**Triticum aestivum LOC123142306 (Uncharacterized protein)**

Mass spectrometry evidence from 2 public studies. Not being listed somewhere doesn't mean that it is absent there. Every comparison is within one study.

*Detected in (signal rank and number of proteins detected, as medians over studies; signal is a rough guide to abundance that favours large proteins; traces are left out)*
root | rank 570 of 6100 (1 study)
leaf | rank 1200 of 4100 (1 study)

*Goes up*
drought (20% PEG-6000, 8 days) vs control, in leaves of hydroponically grown wheat seedlings (cultivar Leningradskaya 6): 1.3x (n=3)